Cytochrome b-c1 complex subunit 7 (UQCRB), Chlorocebus sabaeus

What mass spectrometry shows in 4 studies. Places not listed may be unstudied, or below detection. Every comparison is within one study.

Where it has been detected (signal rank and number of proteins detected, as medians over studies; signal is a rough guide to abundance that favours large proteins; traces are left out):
COS-7 cells: #890 of 7900 (1 study)
Vero E6 cells (Chlorocebus sabaeus with Severe acute respiratory syndrome coronavirus 2): #2100 of 4400 (3 studies, 1400 to 3000)
Vero E6 cells: #3300 of 6100 (1 study)